Hordeum vulgare A0A287SEZ9 Uncharacterized protein

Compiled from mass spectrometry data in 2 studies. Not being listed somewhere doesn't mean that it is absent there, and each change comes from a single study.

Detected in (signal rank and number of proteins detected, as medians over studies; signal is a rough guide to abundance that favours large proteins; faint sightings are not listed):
* shoot	no. 760 of 1800 (1 study)
* root	no. 970 of 1900 (1 study)
* root tip	no. 1500 of 3900 (1 study)

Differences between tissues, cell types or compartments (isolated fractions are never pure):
* Hordeum vulgare | shoot vs root, untreated | 1.7-fold higher (n=3)